# Xenopus tropicalis psma7, Proteasome subunit alpha type

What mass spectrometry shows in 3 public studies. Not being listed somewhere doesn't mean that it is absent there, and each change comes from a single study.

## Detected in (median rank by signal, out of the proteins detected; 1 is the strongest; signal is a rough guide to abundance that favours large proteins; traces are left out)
• embryo  #270 of 1900 (1 study)
• toe tip with claw  #560 of 2100 (1 study)
• toe tip  #610 of 2300 (1 study)
• back skin  #940 of 2100 (1 study)

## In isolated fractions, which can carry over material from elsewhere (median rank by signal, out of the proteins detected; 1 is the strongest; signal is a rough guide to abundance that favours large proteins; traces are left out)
• skin, stratum corneum  #340 of 1200 (1 study)

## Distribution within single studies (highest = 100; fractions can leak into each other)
• toe tip with claw 100, toe tip 74, back skin 35

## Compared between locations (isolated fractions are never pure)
• Xenopus tropicalis; clawless outer toe tips vs back skin: 2.1-fold higher (n=3)
• Xenopus tropicalis; clawed inner toe tips vs back skin: 2.7-fold higher (n=3)